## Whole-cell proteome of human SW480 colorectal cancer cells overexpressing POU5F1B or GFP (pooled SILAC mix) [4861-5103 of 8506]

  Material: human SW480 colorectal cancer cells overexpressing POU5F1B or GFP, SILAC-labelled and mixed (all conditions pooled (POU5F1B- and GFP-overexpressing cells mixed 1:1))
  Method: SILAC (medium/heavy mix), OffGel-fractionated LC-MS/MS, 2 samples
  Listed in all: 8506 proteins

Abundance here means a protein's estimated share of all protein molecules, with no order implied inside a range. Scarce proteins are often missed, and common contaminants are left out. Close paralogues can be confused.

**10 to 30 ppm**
Phospholipase ABHD3 (ABHD3); Disintegrin and metalloproteinase domain-containing protein 17 (ADAM17); Agrin (AGRN); A-kinase anchor protein 10, mitochondrial (AKAP10); Dolichyl pyrophosphate Man9GlcNAc2 alpha-1,3-glucosyltransferase (ALG6); Serine/threonine-protein phosphatase 6 regulatory ankyrin repeat subunit C (ANKRD52); AP-5 complex subunit zeta-1 (AP5Z1); Protein APCDD1 (APCDD1); DNA-(apurinic or apyrimidinic site) endonuclease 2 (APEX2); Rho guanine nucleotide exchange factor 5 (ARHGEF5); AT-rich interactive domain-containing protein 4B (ARID4B); Armadillo-like helical domain-containing protein 3 (ARMH3); N-acetyllactosaminide beta-1,3-N-acetylglucosaminyltransferase 2 (B3GNT2); Beta-1,4-glucuronyltransferase 1 (B4GAT1); BAG family molecular chaperone regulator 4 (BAG4); Ubiquitin carboxyl-terminal hydrolase BAP1 (BAP1).
Baculoviral IAP repeat-containing protein 5 (BIRC5); Bromodomain-containing protein 9 (BRD9); Carbonic anhydrase 9 (CA9); Calcium/calmodulin-dependent protein kinase type II subunit gamma (CAMK2G); Guided entry of tail-anchored proteins factor CAMLG (CAMLG); Caspase recruitment domain-containing protein 9 (CARD9); Caspase-7 (CASP7); Coiled-coil domain-containing protein 91 (CCDC91); M-phase inducer phosphatase 3 (CDC25C); CDK5 regulatory subunit-associated protein 2 (CDK5RAP2); Threonylcarbamoyladenosine tRNA methylthiotransferase (CDKAL1); Cerebellar degeneration-related protein 2-like (CDR2L); Centromere protein K (CENPK); Centromere protein M (CENPM); Centromere protein S (CENPS); Ceramide transfer protein (CERT1).
Choline/ethanolamine kinase (CHKB); Cytosolic iron-sulfur assembly component 3 (CIAO3); Lambda-crystallin homolog (CRYL1); Ubiquitin carboxyl-terminal hydrolase CYLD (CYLD); DDB1- and CUL4-associated factor 11 (DCAF11); Dolichol kinase (DOLK); Protein DPCD (DPCD); 2-(3-amino-3-carboxypropyl)histidine synthase subunit 1 (DPH1); Sister chromatid cohesion protein DCC1 (DSCC1); Desmoglein-2 (DSG2); Dual specificity protein phosphatase 6 (DUSP6); Segment polarity protein dishevelled homolog DVL-3 (DVL3); Transcription factor E2F4 (E2F4); Tumor necrosis factor receptor superfamily member EDAR (EDAR); Egl nine homolog 1 (EGLN1); Elongator complex protein 5 (ELP5).
EGF domain-specific O-linked N-acetylglucosamine transferase (EOGT); Transcription factor ETV6 (ETV6); Exocyst complex component 6B (EXOC6B); Fatty-acid amide hydrolase 1 (FAAH); Fatty acid desaturase 3 (FADS3); F-box/LRR-repeat protein 6 (FBXL6); rRNA-processing protein FCF1 homolog (FCF1); Ferrochelatase, mitochondrial (FECH); Fos-related antigen 2 (FOSL2); Ribosome-releasing factor 2, mitochondrial (GFM2); ARF GTPase-activating protein GIT2 (GIT2); Glycerol kinase (GK/GK3); Glutaredoxin-2, mitochondrial (GLRX2); Guanine nucleotide-binding protein G(i) subunit alpha-1 (GNAI1); Protein GOLM2 (GOLM2); GPN-loop GTPase 2 (GPN2).
Golgi pH regulator A (GPR89A/GPR89B); G-protein-signaling modulator 2 (GPSM2); PTB domain-containing engulfment adapter protein 1 (GULP1); Histone deacetylase 4 (HDAC4); BLOC-2 complex member HPS5 (HPS5); Intraflagellar transport protein 46 homolog (IFT46); Intraflagellar transport protein 74 homolog (IFT74); T-cell immunomodulatory protein (ITFG1); Protein ITPRID2 (ITPRID2); KN motif and ankyrin repeat domain-containing protein 2 (KANK2); Katanin p80 WD40 repeat-containing subunit B1 (KATNB1); Ketohexokinase (KHK); Uncharacterized protein KIAA2013 (KIAA2013); Kynurenine--oxoglutarate transaminase 3 (KYAT3); Laminin subunit gamma-1 (LAMC1); Leucine-rich repeat-containing protein 42 (LRRC42).
Mitotic spindle assembly checkpoint protein MAD2B (MAD2L2); Beta-mannosidase (MANBA); Ensconsin (MAP7); Mediator of RNA polymerase II transcription subunit 23 (MED23); Transport and Golgi organization protein 1 homolog (MIA3); Calcium uptake protein 2, mitochondrial (MICU2); MOB kinase activator 2 (MOB2); NADH-ubiquinone oxidoreductase chain 4 (MT-ND4); Mitochondrial fission regulator 1-like (MTFR1L); Methionine synthase (MTR); Mitochondrial ubiquitin ligase activator of NFKB 1 (MUL1); N-alpha-acetyltransferase 80 (NAA80); Alpha-N-acetylglucosaminidase (NAGLU); N-acylneuraminate-9-phosphatase (NANP); Condensin-2 complex subunit H2 (NCAPH2); E3 ubiquitin-protein ligase NEDD4-like (NEDD4L).
Nischarin (NISCH); Protein naked cuticle homolog 1 (NKD1); GTPase NRas (NRAS); Nuclear exosome regulator NRDE2 (NRDE2); Histone-lysine N-methyltransferase NSD2 (NSD2); tRNA N6-adenosine threonylcarbamoyltransferase, mitochondrial (OSGEPL1); OTU domain-containing protein 4 (OTUD4); Oxidoreductase-like domain-containing protein 1 (OXLD1); P2X purinoceptor 4 (P2RX4); PALM2-AKAP2 fusion protein (PALM2AKAP2); PAN2-PAN3 deadenylation complex subunit PAN3 (PAN3); Pantothenate kinase 2, mitochondrial (PANK2); PCNA-associated factor (PCLAF); 3',5'-cyclic-AMP phosphodiesterase 4D (PDE4D); Myomegalin (PDE4DIP); [Pyruvate dehydrogenase (acetyl-transferring)] kinase isozyme 3, mitochondrial (PDK3).
PDZ and LIM domain protein 3 (PDLIM3); Peroxisomal membrane protein PEX13 (PEX13); Peroxisomal ATPase PEX6 (PEX6); Phosphorylase b kinase regulatory subunit alpha, liver isoform (PHKA2); PRKCA-binding protein (PICK1); GPI ethanolamine phosphate transferase 2, catalytic subunit (PIGG); Phosphatidylinositol 4-phosphate 5-kinase type-1 alpha (PIP5K1A); Lysosomal phospholipase A and acyltransferase (PLA2G15); 1-phosphatidylinositol 4,5-bisphosphate phosphodiesterase delta-3 (PLCD3); Mismatch repair endonuclease PMS2 (PMS2); DNA-directed RNA polymerase III subunit RPC1 (POLR3A); Protein phosphatase 1 regulatory subunit 12C (PPP1R12C); Mitochondrial ribonuclease P catalytic subunit (PRORP); Protein PRRC2A (PRRC2A); Polypyrimidine tract-binding protein 2 (PTBP2); Glutaminyl-peptide cyclotransferase (QPCT).
Glutamyl-tRNA(Gln) amidotransferase subunit A, mitochondrial (QRSL1); Ras-related protein Rab-4B (RAB4B); Ankycorbin (RAI14); RalA-binding protein 1 (RALBP1); Ras association domain-containing protein 8 (RASSF8); Serine/threonine-protein kinase RIO1 (RIOK1); RecQ-mediated genome instability protein 1 (RMI1); E3 ubiquitin-protein ligase RNF213 (RNF213); Putative RNA polymerase II subunit B1 CTD phosphatase RPAP2 (RPAP2); Pseudouridylate synthase RPUSD4, mitochondrial (RPUSD4); Ribosomal RNA processing protein 36 homolog (RRP36); Histone deacetylase complex subunit SAP30 (SAP30); Protein salvador homolog 1 (SAV1); Protein strawberry notch homolog 1 (SBNO1); Splicing regulator SDE2 (SDE2); SEC14-like protein 1 (SEC14L1).
Serine incorporator 2 (SERINC2); Serpin B8 (SERPINB8); Choline transporter-like protein 2 (SLC44A2); Stromal membrane-associated protein 2 (SMAP2); E3 ubiquitin-protein ligase SMURF2 (SMURF2); Sorting nexin-11 (SNX11); Proto-oncogene tyrosine-protein kinase Src (SRC); Serine racemase (SRR); Suppressor of tumorigenicity 14 protein (ST14); Syntaxin-10 (STX10); Transcriptional adapter 1 (TADA1); Transcription initiation factor TFIID subunit 4 (TAF4); Transcription initiation factor TFIID subunit 8 (TAF8); Tubulin-specific chaperone C (TBCC); T-complex protein 11-like protein 1 (TCP11L1); BOS complex subunit TMEM147 (TMEM147).
Transmembrane protein 177 (TMEM177); Transmembrane protein 65 (TMEM65); Non-receptor tyrosine-protein kinase TNK1 (TNK1); TRAF-type zinc finger domain-containing protein 1 (TRAFD1); Tripartite motif-containing protein 14 (TRIM14); Transcription intermediary factor 1-alpha (TRIM24); Tripartite motif-containing protein 3 (TRIM3); Tetraspanin-4 (TSPAN4); Tumor suppressor candidate 2 (TUSC2); NEDD8-conjugating enzyme UBE2F (UBE2F); Intermembrane lipid transfer protein VPS13A (VPS13A); Vam6/Vps39-like protein (VPS39); Protein Wiz (WIZ); Xyloside xylosyltransferase 1 (XXYLT1); Zinc finger protein 143 (ZNF143).

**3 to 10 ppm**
Aftiphilin (AFTPH); Angiomotin-like protein 2 (AMOTL2); Apoptotic protease-activating factor 1 (APAF1); Phospholipid-transporting ATPase IF (ATP11B); Ester hydrolase C11orf54 (C11orf54); Coiled-coil domain-containing protein 85C (CCDC85C); Cip1-interacting zinc finger protein (CIZ1); Carboxymethylenebutenolidase homolog (CMBL); Cytochrome b-245 light chain (CYBA); Probable ATP-dependent RNA helicase DDX28 (DDX28); Endoribonuclease Dicer (DICER1); ER degradation-enhancing alpha-mannosidase-like protein 3 (EDEM3); Protein FAM168A (FAM168A); Protein FAM3A (FAM3A); Fanconi anemia group D2 protein (FANCD2).
Formin-like protein 1 (FMNL1); Golgin subfamily A member 1 (GOLGA1); BLOC-2 complex member HPS6 (HPS6); Integrator complex subunit 8 (INTS8); Laminin subunit beta-1 (LAMB1); Lysophospholipid acyltransferase LPCAT4 (LPCAT4); Leucine-rich repeat and calponin homology domain-containing protein 4 (LRCH4); Macoilin (MACO1); Transcription factor MafG (MAFG); MAPK regulated corepressor interacting protein 2 (MCRIP2); Mitochondrial calcium uniporter regulator 1 (MCUR1); Mediator of RNA polymerase II transcription subunit 6 (MED6); E3 ubiquitin-protein ligase MGRN1 (MGRN1); Transcription termination factor 3, mitochondrial (MTERF3); Mitotic-spindle organizing protein 2A (MZT2A/MZT2B).
Adaptin ear-binding coat-associated protein 1 (NECAP1); Nucleolus and neural progenitor protein (NEPRO); 7-methylguanosine phosphate-specific 5'-nucleotidase (NT5C3B); FMR1-interacting protein NUFIP1 (NUFIP1); Oxysterol-binding protein-related protein 10 (OSBPL10); Circadian clock protein PASD1 (PASD1); Prenylcysteine oxidase 1-like (PCYOX1L); p53 and DNA damage-regulated protein 1 (PDRG1); Pyroglutamyl-peptidase 1 (PGPEP1); CDP-diacylglycerol--glycerol-3-phosphate 3-phosphatidyltransferase, mitochondrial (PGS1); Phagosome assembly factor 1 (PHAF1); Pleckstrin homology-like domain family A member 2 (PHLDA2); Pleckstrin homology domain-containing family O member 2 (PLEKHO2); Probable thioesterase PNKD (PNKD); PRELI domain-containing protein 1, mitochondrial (PRELID1).
Presenilin-1 (PSEN1); Proline-serine-threonine phosphatase-interacting protein 2 (PSTPIP2); E3 ubiquitin-protein ligase RBBP6 (RBBP6); RELT-like protein 1 (RELL1); NAD(P)H oxidoreductase RTN4IP1, mitochondrial (RTN4IP1); Histone deacetylase complex subunit SAP130 (SAP130); Vesicle-trafficking protein SEC22a (SEC22A); Protein Shroom3 (SHROOM3); S-phase kinase-associated protein 2 (SKP2); Antigen peptide transporter 1 (TAP1); Terminal nucleotidyltransferase 4B (TENT4B); 52 kDa repressor of the inhibitor of the protein kinase (THAP12); Transmembrane protein 35B (TMEM35B); Trimeric intracellular cation channel type B (TMEM38B); Trimethyllysine dioxygenase, mitochondrial (TMLHE).
DNA topoisomerase 3-beta-1 (TOP3B); Tsukushi (TSKU); Tetratricopeptide repeat protein 5 (TTC5); Up-regulator of cell proliferation (URGCP); Ubiquitin carboxyl-terminal hydrolase 3 (USP3); Intermembrane lipid transfer protein VPS13C (VPS13C); Zinc finger FYVE domain-containing protein 16 (ZFYVE16); Zinc finger protein 574 (ZNF574).